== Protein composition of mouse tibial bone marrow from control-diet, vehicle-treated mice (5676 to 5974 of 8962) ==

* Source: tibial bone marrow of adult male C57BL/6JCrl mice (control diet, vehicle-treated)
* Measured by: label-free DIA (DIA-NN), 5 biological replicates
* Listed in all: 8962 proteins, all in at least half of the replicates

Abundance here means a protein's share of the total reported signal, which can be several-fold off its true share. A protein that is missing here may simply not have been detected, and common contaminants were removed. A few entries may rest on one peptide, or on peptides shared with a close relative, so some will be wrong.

rank	symbol	accession	description	abundance (ppm)	found_in
5676	Mrps12	O35680	Small ribosomal subunit protein uS12m	3.1	5/5
5677	Rps19bp1	Q8C6B9	Active regulator of SIRT1	3.1	5/5
5678	Ankrd27	Q3UMR0	Ankyrin repeat domain-containing protein 27	3.1	5/5
5679	Katna1	Q9WV86	Katanin p60 ATPase-containing subunit A1	3.1	5/5
5680	Anks1a	P59672	Ankyrin repeat and SAM domain-containing protein 1A	3.1	5/5
5681	Actr8	Q8R2S9	Actin-related protein 8	3.1	5/5
5682	Antxr2	Q6DFX2	Anthrax toxin receptor 2	3.1	5/5
5683	Pgghg	Q8BP56	Protein-glucosylgalactosylhydroxylysine glucosidase	3.1	5/5
5684	Mfsd1	Q9DC37	Lysosomal dipeptide transporter MFSD1	3.1	5/5
5685	Stab1	G3X973	Stabilin 1	3.1	5/5
5686	Gfer	P56213	FAD-linked sulfhydryl oxidase ALR	3.1	5/5
5687	Romo1	P60603	Reactive oxygen species modulator 1	3.1	5/5
5688	Cdk2ap1/Cdk2ap2	O35207	Cyclin-dependent kinase 2-associated protein 1	3.1	5/5
5689	Aatk	Q80YE4	Serine/threonine-protein kinase LMTK1	3.1	5/5
5690	Znf687	Q9D2D7	Zinc finger protein 687	3.1	5/5
5691	Rcbtb2	E9Q3B1	Regulator of chromosome condensation (RCC1) and BTB (POZ) domain containing protein 2	3.1	5/5
5692	Borcs7	Q9CRC6	BLOC-1-related complex subunit 7	3.1	5/5
5693	Gpr107	Q8BUV8	Protein GPR107	3.1	5/5
5694	Slc39a7	Q31125	Zinc transporter SLC39A7	3.1	5/5
5695	Potegl	A2ASY2	POTE ankyrin domain family, member G like	3.1	4/5
5696	Afap1l2	Q5DTU0	Actin filament-associated protein 1-like 2	3.1	5/5
5697	Ninj1	O70131	Ninjurin-1	3.1	5/5
5698	Znf592	Q8BHZ4	Zinc finger protein 592	3	5/5
5699	Zdhhc3	Q8R173	Palmitoyltransferase ZDHHC3	3	5/5
5700	Cyb561a3	Q6P1H1	Lysosomal membrane ascorbate-dependent ferrireductase CYB561A3	3	5/5
5701	Cdca7	Q9D0M2	Cell division cycle-associated protein 7	3	5/5
5702	Uevld	Q3U1V6	Ubiquitin-conjugating enzyme E2 variant 3	3	5/5
5703	Pop4	Q9CR08	Ribonuclease P protein subunit p29	3	5/5
5704	Usp38	Q8BW70	Ubiquitin carboxyl-terminal hydrolase 38	3	5/5
5705	Pik3c2a	Q61194	Phosphatidylinositol 4-phosphate 3-kinase C2 domain-containing subunit alpha	3	5/5
5706	Pkhd1l1	Q80ZA4	Fibrocystin-L	3	5/5
5707	Bud13	Q8R149	BUD13 homolog	3	5/5
5708	Gon7	P0C8B4	EKC/KEOPS complex subunit GON7	3	5/5
5709	Q80X32	Q80X32	UPF0461 protein C5orf24 homolog	3	5/5
5710	Phf20l1	A0A2R8VHV1	PHD finger protein 20-like protein 1	3	5/5
5711	Hdac4	Q6NZM9	Histone deacetylase 4	3	5/5
5712	Cacna1s	Q02789	Voltage-dependent L-type calcium channel subunit alpha-1S	3	4/5
5713	Pycr1	Q922W5	Pyrroline-5-carboxylate reductase 1, mitochondrial	3	5/5
5714	Gtf2a1	Q99PM3	Transcription initiation factor IIA subunit 1	3	5/5
5715	Smg7	Q5RJH6	Nonsense-mediated mRNA decay factor SMG7	3	5/5
5716	Tmc6	Q7TN60	Transmembrane channel-like protein 6	3	5/5
5717	Pir	Q9D711	Pirin	3	5/5
5718	Slc9a1	Q61165	Sodium/hydrogen exchanger 1	3	5/5
5719	Nmt2	O70311	Glycylpeptide N-tetradecanoyltransferase 2	3	5/5
5720	P18528	P18528	Ig heavy chain V region 6.96	3	5/5
5721	Cd151	O35566	CD151 antigen	3	5/5
5722	Slc4a2	P13808	Anion exchange protein 2	3	5/5
5723	Zc3h7b	F8VPP8	Zinc finger CCCH type containing 7B	3	5/5
5724	Inppl1	Q6P549	Phosphatidylinositol 3,4,5-trisphosphate 5-phosphatase 2	3	5/5
5725	Plpp1	Q61469	Phospholipid phosphatase 1	3	5/5
5726	Cd19	P25918	B-lymphocyte antigen CD19	3	5/5
5727	Stat4	Q3V157	Signal transducer and activator of transcription	3	5/5
5728	Tfpi	O54819	Tissue factor pathway inhibitor	3	5/5
5729	S100a1	Q91V77	Protein S100	3	5/5
5730	Mier1	Q5UAK0	Mesoderm induction early response protein 1	3	5/5
5731	Dph7	Q9CYU6	Diphthine methyltransferase	3	5/5
5732	Prr14	Q7TPN9	Proline-rich protein 14	3	5/5
5733	Prr33	A0A571BD03	Proline rich 33	3	4/5
5734	Mrpl51	Q9CPY1	Large ribosomal subunit protein mL51	3	5/5
5735	Ecsit	A0A0R4J174	Evolutionarily conserved signaling intermediate in Toll pathway, mitochondrial	3	5/5
5736	Acsf3	Q3URE1	Malonate--CoA ligase ACSF3, mitochondrial	3	5/5
5737	Chtf8	P0CG15	Chromosome transmission fidelity protein 8 homolog	3	5/5
5738	Ubn2	Q80WC1	Ubinuclein-2	3	5/5
5739	Ighv6-3	A0A075B5T2	Immunoglobulin heavy variable 6-3	3	5/5
5740	Ptgis	O35074	Prostacyclin synthase	3	5/5
5741	Lat	O54957	Linker for activation of T-cells family member 1	3	5/5
5742	Cpb2	Q9JHH6	Carboxypeptidase B2	3	5/5
5743	Q9CYI0	Q9CYI0	Protein Njmu-R1	3	5/5
5744	Tor4a	Q8BH02	Torsin-4A	3	5/5
5745	Fignl1	Q8BPY9	Fidgetin-like protein 1	3	5/5
5746	Rabgap1	A2AWA9	Rab GTPase-activating protein 1	3	5/5
5747	Znf593	Q9DB42	Zinc finger protein 593	3	5/5
5748	Rab13	Q9DD03	Ras-related protein Rab-13	3	5/5
5749	Appl2	Q8K3G9	DCC-interacting protein 13-beta	3	5/5
5750	Ddx19b	Q8BZY3	RNA helicase	2.9	4/5
5751	Prpf39	E9QJV4	Pre-mRNA processing factor 39	2.9	5/5
5752	Mcat	Q8R3F5	Malonyl-CoA-acyl carrier protein transacylase, mitochondrial	2.9	5/5
5753	Crbn	Q8C7D2	Protein cereblon	2.9	5/5
5754	Knl1	Q66JQ7	Outer kinetochore KNL1 complex subunit KNL1	2.9	5/5
5755	Jsrp1	Q3MI48	Junctional sarcoplasmic reticulum protein 1	2.9	4/5
5756	Mrps18c	Q8R2L5	Small ribosomal subunit protein bS18m	2.9	5/5
5757	Heatr5a	Q5PRF0	HEAT repeat-containing protein 5A	2.9	5/5
5758	Cand2	Q6ZQ73	Cullin-associated NEDD8-dissociated protein 2	2.9	5/5
5759	Gapt	Q8CB93	Protein GAPT	2.9	5/5
5760	Q9CWU4	Q9CWU4	UPF0690 protein C1orf52 homolog	2.9	5/5
5761	Myo1e	E9Q634	Unconventional myosin-Ie	2.9	5/5
5762	Champ1	Q8K327	Chromosome alignment-maintaining phosphoprotein 1	2.9	5/5
5763	Pip5k1a	P70182	Phosphatidylinositol 4-phosphate 5-kinase type-1 alpha	2.9	5/5
5764	Fads2	Q9Z0R9	Acyl-CoA 6-desaturase	2.9	5/5
5765	Scin	Q60604	Scinderin	2.9	5/5
5766	Krit1	Q6S5J6	Krev interaction trapped protein 1	2.9	5/5
5767	Gdpgp1	Q3TLS3	GDP-D-glucose phosphorylase 1	2.9	5/5
5768	Gucy1b1	O54865	Guanylate cyclase soluble subunit beta-1	2.9	5/5
5769	Eif4e3	Q9DBB5	Eukaryotic translation initiation factor 4E type 3	2.9	5/5
5770	Jmy	A0A0R4J0V4	Junction-mediating and regulatory protein	2.9	5/5
5771	Myl10	E9QNY3	Myosin, light chain 10, regulatory	2.9	5/5
5772	Ddx51	Q6P9R1	ATP-dependent RNA helicase DDX51	2.9	5/5
5773	C2	P21180	Complement C2	2.9	5/5
5774	Wdr45b	Q9CR39	WD repeat domain phosphoinositide-interacting protein 3	2.9	5/5
5775	Hspbap1	Q8BK58	HSPB1-associated protein 1	2.9	5/5
5776	Mta3	Q924K8	Metastasis-associated protein MTA3	2.9	5/5
5777	Shank3	Q4ACU6	SH3 and multiple ankyrin repeat domains protein 3	2.9	5/5
5778	Whr1	Q9JHN8	Winged helix repair factor 1	2.9	5/5
5779	Ndufa3	Q9CQ91	NADH dehydrogenase [ubiquinone] 1 alpha subcomplex subunit 3	2.9	5/5
5780	Ttk	P35761	Dual specificity protein kinase TTK	2.9	5/5
5781	Mtmr1	Q9Z2C4	Phosphatidylinositol-3-phosphate phosphatase MTMR1	2.9	5/5
5782	Mtmr14	Q8VEL2	Phosphatidylinositol-3,5-bisphosphate 3-phosphatase MTMR14	2.9	5/5
5783	Ccnc	Q62447	Cyclin-C	2.9	5/5
5784	Naa12	Q9CQX6	N-terminal amino-acid N(alpha)-acetyltransferase NatA	2.9	5/5
5785	Cpm	Q80V42	Carboxypeptidase M	2.9	5/5
5786	Sidt2	Q8CIF6	SID1 transmembrane family member 2	2.9	5/5
5787	Erg	P81270	Transcriptional regulator ERG	2.9	5/5
5788	Dtd1	Q9DD18	D-aminoacyl-tRNA deacylase 1	2.9	5/5
5789	Msl3	Q9WVG9	MSL complex subunit 3	2.9	5/5
5790	Selenoo	Q9DBC0	Protein adenylyltransferase SelO, mitochondrial	2.9	5/5
5791	Calcoco1	Q8CGU1	Calcium-binding and coiled-coil domain-containing protein 1	2.9	5/5
5792	Gdpd1	Q9CRY7	Lysophospholipase D GDPD1	2.9	5/5
5793	Plaur	P35456	Urokinase plasminogen activator surface receptor	2.9	5/5
5794	Sumf1	Q8R0F3	Formylglycine-generating enzyme	2.9	5/5
5795	Rwdd1	Q9CQK7	RWD domain-containing protein 1	2.9	5/5
5796	Shcbp1	Q9Z179	SHC SH2 domain-binding protein 1	2.9	5/5
5797	Yju2	Q9D6J3	Splicing factor YJU2	2.9	5/5
5798	Lrrc14	Q8VC16	Leucine-rich repeat-containing protein 14	2.9	5/5
5799	Olr1	Q9EQ09	Oxidized low-density lipoprotein receptor 1	2.9	5/5
5800	Pdp1	Q3UV70	[Pyruvate dehydrogenase [acetyl-transferring]]-phosphatase 1, mitochondrial	2.9	5/5
5801	Ttc33	Q9D6K7	Tetratricopeptide repeat protein 33	2.9	5/5
5802	Rabgap1l	A6H6A9	Rab GTPase-activating protein 1-like	2.8	5/5
5803	Tspan13	Q9D8C2	Tetraspanin-13	2.8	5/5
5804	Kctd12b	Q8C7J6	Potassium channel tetramerisation domain containing 12b	2.8	5/5
5805	Kifc1	Q9QWT9	Kinesin-like protein KIFC1	2.8	5/5
5806	Rbpms	Q9WVB0	RNA-binding protein with multiple splicing	2.8	5/5
5807	Ms4a4c	Q3U5N6	Membrane-spanning 4-domains, subfamily A, member 4C	2.8	5/5
5808	Tex30	Q3TUU5	Testis-expressed protein 30	2.8	5/5
5809	Ercc4	Q9QZD4	DNA repair endonuclease XPF	2.8	5/5
5810	Alg1	Q921Q3	Chitobiosyldiphosphodolichol beta-mannosyltransferase	2.8	5/5
5811	Nagpa	Q8BJ48	N-acetylglucosamine-1-phosphodiester alpha-N-acetylglucosaminidase	2.8	5/5
5812	Ighv5-9-1	A0A0A6YVS4	Immunoglobulin heavy variable 5-9-1	2.8	4/5
5813	Vps13b	Q80TY5	Intermembrane lipid transfer protein VPS13B	2.8	5/5
5814	Upp1	P52624	Uridine phosphorylase 1	2.8	5/5
5815	Igkv19-93	A0A0G2JFZ3	Immunoglobulin kappa chain variable 19-93	2.8	5/5
5816	Selplg	Q62170	P-selectin glycoprotein ligand 1	2.8	5/5
5817	Ireb2	Q811J3	Iron-responsive element-binding protein 2	2.8	5/5
5818	Tdrd3	Q91W18	Tudor domain-containing protein 3	2.8	5/5
5819	Ets1	P27577	Protein C-ets-1	2.8	5/5
5820	Nfrkb	Q6PIJ4	Nuclear factor related to kappa-B-binding protein	2.8	5/5
5821	Trmt11	E9QKG3	tRNA (guanine(10)-N(2))-methyltransferase homolog	2.8	5/5
5822	Arl2bp	Q9D385	ADP-ribosylation factor-like protein 2-binding protein	2.8	5/5
5823	Tab1	Q8CF89	TGF-beta-activated kinase 1 and MAP3K7-binding protein 1	2.8	5/5
5824	Arih2	Q9Z1K6	E3 ubiquitin-protein ligase ARIH2	2.8	5/5
5825	Dbn1	Q9QXS6	Drebrin	2.8	5/5
5826	Itgb7	P26011	Integrin beta-7	2.8	5/5
5827	Siglec10	Q80ZE3	Sialic acid-binding Ig-like lectin 10	2.8	5/5
5828	Dars2	Q8BIP0	Aspartate--tRNA ligase, mitochondrial	2.8	5/5
5829	Gabpb2	P81069	GA-binding protein subunit beta-2	2.8	5/5
5830	Tmed1	Q3V009	Transmembrane emp24 domain-containing protein 1	2.8	5/5
5831	Pld1	Q9Z280	Phospholipase D1	2.8	5/5
5832	Rmnd5a	Q80YQ8	E3 ubiquitin-protein ligase RMND5A	2.8	5/5
5833	Slc25a17	O70579	Peroxisomal membrane protein PMP34	2.8	5/5
5834	Cir1	Q9DA19	Corepressor interacting with RBPJ 1	2.8	5/5
5835	Klc4	Q9DBS5	Kinesin light chain 4	2.8	5/5
5836	Plcb4	Q91UZ1	1-phosphatidylinositol 4,5-bisphosphate phosphodiesterase	2.8	5/5
5837	Phf14	Q9D4H9	PHD finger protein 14	2.8	5/5
5838	Hsf1	P38532	Heat shock factor protein 1	2.8	4/5
5839	Stn1	Q8K2X3	CST complex subunit STN1	2.8	5/5
5840	Ifi207	D3Z2E7	Interferon activated gene 207	2.8	5/5
5841	Tlr9	Q9EQU3	Toll-like receptor 9	2.8	5/5
5842	Slc25a45	Q8CFJ7	Solute carrier family 25 member 45	2.8	5/5
5843	Atf2	P16951	Cyclic AMP-dependent transcription factor ATF-2	2.8	5/5
5844	Gopc	Q8BH60	Golgi-associated PDZ and coiled-coil motif-containing protein	2.8	5/5
5845	Rap2a	Q80ZJ1	Ras-related protein Rap-2a	2.8	5/5
5846	Utp3	Q9JI13	Something about silencing protein 10	2.8	5/5
5847	Rad51	Q08297	DNA repair protein RAD51 homolog 1	2.8	5/5
5848	Dhx40	Q6PE54	Probable ATP-dependent RNA helicase DHX40	2.8	5/5
5849	Dis3l	Q8C0S1	DIS3-like exonuclease 1	2.8	5/5
5850	Fyn	P39688	Tyrosine-protein kinase Fyn	2.8	5/5
5851	Snta1	A2AKD7	Syntrophin, acidic 1	2.8	5/5
5852	Pnpla2	Q8BJ56	Patatin-like phospholipase domain-containing protein 2	2.7	5/5
5853	Ifit1	Q64282	Antiviral innate immune response effector IFIT1	2.7	5/5
5854	Scyl3	Q9DBQ7	Protein-associating with the carboxyl-terminal domain of ezrin	2.7	5/5
5855	Lhpp	Q9D7I5	Phospholysine phosphohistidine inorganic pyrophosphate phosphatase	2.7	5/5
5856	Hint3	Q9CPS6	Adenosine 5'-monophosphoramidase HINT3	2.7	5/5
5857	Ap3m2	Q8R2R9	AP-3 complex subunit mu-2	2.7	5/5
5858	Trim30a	P15533	Tripartite motif-containing protein 30A	2.7	5/5
5859	Slc26a7	Q8R2Z3	Anion exchange transporter	2.7	5/5
5860	Pdzk1ip1	Q9CQH0	PDZK1-interacting protein 1	2.7	5/5
5861	Taf12	Q8VE65	Transcription initiation factor TFIID subunit 12	2.7	5/5
5862	Adap2	Q8R2V5	Arf-GAP with dual PH domain-containing protein 2	2.7	5/5
5863	Smap	Q9R0P4	Small acidic protein	2.7	5/5
5864	Cers5	Q9D6K9	Ceramide synthase 5	2.7	5/5
5865	Phex	P70669	Phosphate-regulating neutral endopeptidase PHEX	2.7	5/5
5866	Oxnad1	Q8VE38	Oxidoreductase NAD-binding domain-containing protein 1	2.7	5/5
5867	Arhgef12	Q8R4H2	Rho guanine nucleotide exchange factor 12	2.7	5/5
5868	Trappc2	Q9CQP2	Trafficking protein particle complex subunit 2	2.7	5/5
5869	Agpat4	Q8K4X7	1-acyl-sn-glycerol-3-phosphate acyltransferase delta	2.7	5/5
5870	Naa30	Q8CES0	N-alpha-acetyltransferase 30	2.7	5/5
5871	Pdrg1	P59048	p53 and DNA damage-regulated protein 1	2.7	5/5
5872	Trip10	Q8CJ53	Cdc42-interacting protein 4	2.7	5/5
5873	F12	Q80YC5	Coagulation factor XII	2.7	5/5
5874	Mcee	Q9D1I5	Methylmalonyl-CoA epimerase, mitochondrial	2.7	5/5
5875	Akap1	O08715	A-kinase anchor protein 1, mitochondrial	2.7	5/5
5876	Mrgpra2b	Q91WW4	Mas-related G-protein coupled receptor member A2B	2.7	5/5
5877	Siglec12	Q91Y57	Sialic acid-binding Ig-like lectin 12	2.7	5/5
5878	Mgmt	P26187	Methylated-DNA--protein-cysteine methyltransferase	2.7	5/5
5879	Brap	Q99MP8	BRCA1-associated protein	2.7	5/5
5880	Spag5	Q7TME2	Sperm-associated antigen 5	2.7	5/5
5881	Stk16	O88697	Serine/threonine-protein kinase 16	2.7	5/5
5882	Cebpb	P28033	CCAAT/enhancer-binding protein beta	2.7	5/5
5883	Cldn1	O88551	Claudin-1	2.7	4/5
5884	Uimc1	Q5U5Q9	BRCA1-A complex subunit RAP80	2.7	5/5
5885	Gp6	P0C191	Platelet glycoprotein VI	2.7	5/5
5886	Tmem176b	Q9R1Q6	Transmembrane protein 176B	2.7	5/5
5887	Tsr2	Q8C8T8	Pre-rRNA-processing protein TSR2 homolog	2.7	5/5
5888	Pgs1	Q8BHF7	CDP-diacylglycerol--glycerol-3-phosphate 3-phosphatidyltransferase, mitochondrial	2.7	5/5
5889	Fkbp7	O54998	Peptidyl-prolyl cis-trans isomerase FKBP7	2.7	5/5
5890	Kmt5c	Q6Q783	Histone-lysine N-methyltransferase KMT5C	2.7	5/5
5891	Hras	Q61411	GTPase HRas	2.7	5/5
5892	Dnajc6	Q80TZ3	Auxilin	2.7	5/5
5893	Bin3	Q9JI08	Bridging integrator 3	2.7	5/5
5894	Mrps24	Q9CQV5	Small ribosomal subunit protein uS3m	2.7	3/5
5895	Ing5	Q9D8Y8	Inhibitor of growth protein 5	2.7	5/5
5896	Sh2d4a	Q9D7V1	SH2 domain-containing protein 4A	2.7	5/5
5897	Pop7	Q9DCH2	Ribonuclease P protein subunit p20	2.7	5/5
5898	Endog	O08600	Endonuclease G, mitochondrial	2.7	5/5
5899	Cxxc1	Q9CWW7	CXXC-type zinc finger protein 1	2.7	5/5
5900	Haus3	Q8QZX2	HAUS augmin-like complex subunit 3	2.7	5/5
5901	Kif14	L0N7N1	Kinesin-like protein KIF14	2.7	5/5
5902	Ccl6	P27784	C-C motif chemokine 6	2.7	5/5
5903	Serpina1c	A0A0R4J0X5	Serine (or cysteine) peptidase inhibitor, clade A, member 1C	2.7	3/5
5904	Atr	E9QPK4	Serine/threonine-protein kinase ATR	2.7	5/5
5905	Pitpnm1	O35954	Membrane-associated phosphatidylinositol transfer protein 1	2.7	5/5
5906	Vezf1	Q5SXC4	Vascular endothelial zinc finger 1	2.7	5/5
5907	Ache	P21836	Acetylcholinesterase	2.7	5/5
5908	Rfx5	Q9JL61	DNA-binding protein Rfx5	2.7	5/5
5909	Alas1	Q8VC19	5-aminolevulinate synthase, non-specific, mitochondrial	2.6	5/5
5910	Abcg3	Q99P81	ATP-binding cassette sub-family G member 3	2.6	5/5
5911	Tmco6	Q8BQX5	Transmembrane and coiled-coil domain-containing protein 6	2.6	5/5
5912	Gucy1a1	Q9ERL9	Guanylate cyclase soluble subunit alpha-1	2.6	5/5
5913	Rfesd	Q8K2P6	Rieske domain-containing protein	2.6	5/5
5914	Kctd7	Q8BJK1	BTB/POZ domain-containing protein KCTD7	2.6	5/5
5915	Helz	Q6DFV5	Probable helicase with zinc finger domain	2.6	5/5
5916	Acad12	D3Z7X0	Acyl-Coenzyme A dehydrogenase family, member 12	2.6	5/5
5917	Tada3	Q8R0L9	Transcriptional adapter 3	2.6	5/5
5918	Clca3a1	Q9QX15	Calcium-activated chloride channel regulator 3A-1	2.6	5/5
5919	Lyst	G5E8Q0	Lysosomal trafficking regulator	2.6	5/5
5920	Helz2	E9QAM5	3'-5' exoribonuclease HELZ2	2.6	5/5
5921	Nkrf	A0A668KL68	NF-kappaB repressing factor	2.6	5/5
5922	Oas1a	P11928	2'-5'-oligoadenylate synthase 1A	2.6	5/5
5923	Prkrip1	Q9CWV6	PRKR-interacting protein 1	2.6	5/5
5924	Ten1	Q9D7K2	CST complex subunit TEN1	2.6	5/5
5925	Zfp384	E9Q1A5	Zinc finger protein 384	2.6	5/5
5926	Zmynd11	Q8R5C8	Zinc finger MYND domain-containing protein 11	2.6	5/5
5927	Tgfbr3	O88393	Transforming growth factor beta receptor type 3	2.6	5/5
5928	Sphk2	Q9JIA7	Sphingosine kinase 2	2.6	5/5
5929	Pde3a	Q9Z0X4	cGMP-inhibited 3',5'-cyclic phosphodiesterase 3A	2.6	5/5
5930	Slc7a6os	Q7TPE5	Probable RNA polymerase II nuclear localization protein SLC7A6OS	2.6	5/5
5931	Lsm5	H3BKC5	LSM5 homolog, U6 small nuclear RNA and mRNA degradation associated	2.6	5/5
5932	Dhx34	A0A0R4J217	DExH-box helicase 34	2.6	5/5
5933	Rasal3	Q8C2K5	RAS protein activator like-3	2.6	5/5
5934	Lrrc8d	Q8BGR2	Volume-regulated anion channel subunit LRRC8D	2.6	5/5
5935	Ctsl	P06797	Procathepsin L	2.6	5/5
5936	Txlng	Q8BHN1	Gamma-taxilin	2.6	5/5
5937	Phf1	Q9Z1B8	PHD finger protein 1	2.6	5/5
5938	Desi1	Q9CQT7	Desumoylating isopeptidase 1	2.6	5/5
5939	Amacr	O09174	Alpha-methylacyl-CoA racemase	2.6	5/5
5940	Tlr3	Q99MB1	Toll-like receptor 3	2.6	5/5
5941	Taok1	Q5F2E8	Serine/threonine-protein kinase TAO1	2.6	5/5
5942	Plxdc2	Q9DC11	Plexin domain-containing protein 2	2.6	5/5
5943	Zng1	Q8VEH6	Zinc-regulated GTPase metalloprotein activator 1	2.6	5/5
5944	Hmg20a	Q9DC33	High mobility group protein 20A	2.6	5/5
5945	Golga4	Q91VW5	Golgin subfamily A member 4	2.6	5/5
5946	Fam91a1	Q3UVG3	Protein FAM91A1	2.6	5/5
5947	Ttc4	Q8R3H9	Tetratricopeptide repeat protein 4	2.6	5/5
5948	Cenpi	Q8K1K4	Centromere protein I	2.6	5/5
5949	Coq4	Q8BGB8	Ubiquinone biosynthesis protein COQ4 homolog, mitochondrial	2.6	5/5
5950	Micos10	Q7TNS2	MICOS complex subunit Mic10	2.6	5/5
5951	Far2	Q7TNT2	Fatty acyl-CoA reductase 2	2.6	5/5
5952	Jup	Q02257	Junction plakoglobin	2.6	5/5
5953	Cpa3	P15089	Mast cell carboxypeptidase A	2.6	5/5
5954	Pira12	E9Q1Z6	Paired-Ig-like receptor A12	2.6	5/5
5955	Nfia	Q02780	Nuclear factor 1 A-type	2.6	5/5
5956	Lck	P06240	Proto-oncogene tyrosine-protein kinase LCK	2.6	5/5
5957	Melk	Q61846	Maternal embryonic leucine zipper kinase	2.6	5/5
5958	Cks1b	P61025	Cyclin-dependent kinases regulatory subunit 1	2.6	5/5
5959	Mcl1	P97287	Induced myeloid leukemia cell differentiation protein Mcl-1 homolog	2.6	5/5
5960	Hrc	G5E8J6	Histidine rich calcium binding protein	2.6	3/5
5961	Usp16	Q99LG0	Ubiquitin carboxyl-terminal hydrolase 16	2.5	5/5
5962	Ces1b	D3Z5G7	Carboxylic ester hydrolase	2.5	5/5
5963	Abcb8	Q9CXJ4	Mitochondrial potassium channel ATP-binding subunit	2.5	5/5
5964	Apoc4	Q61268	Apolipoprotein C-IV	2.5	5/5
5965	Cd4	P06332	T-cell surface glycoprotein CD4	2.5	5/5
5966	Limd1	Q9QXD8	LIM domain-containing protein 1	2.5	5/5
5967	Ak6	Q8VCP8	Adenylate kinase isoenzyme 6	2.5	5/5
5968	Rxrb	P28704	Retinoic acid receptor RXR-beta	2.5	5/5
5969	Cox20	Q9D7J4	Cytochrome c oxidase assembly protein COX20, mitochondrial	2.5	5/5
5970	Mertk	Q60805	Tyrosine-protein kinase Mer	2.5	5/5
5971	Pde4d	Q01063	3',5'-cyclic-AMP phosphodiesterase 4D	2.5	5/5
5972	Gspt2	Q149F3	Eukaryotic peptide chain release factor GTP-binding subunit ERF3B	2.5	5/5
5973	Commd1	Q8K4M5	COMM domain-containing protein 1	2.5	5/5
5974	Slc66a2	Q80XM9	Solute carrier family 66 member 2	2.5	4/5